**Flavobacterium johnsoniae GldM (gldM)**

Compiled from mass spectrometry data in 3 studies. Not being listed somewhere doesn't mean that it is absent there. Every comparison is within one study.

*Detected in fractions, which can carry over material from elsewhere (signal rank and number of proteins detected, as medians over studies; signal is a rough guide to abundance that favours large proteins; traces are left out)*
- cultured cells, membranes: no. 6 of 1700 (2 studies, 6 to 7)
- cultured cells, soluble fraction: no. 49 of 2400 (1 study)
- cultured cells, outer membrane: no. 110 of 1800 (1 study)
- cultured cells, culture medium: no. 140 of 1200 (1 study)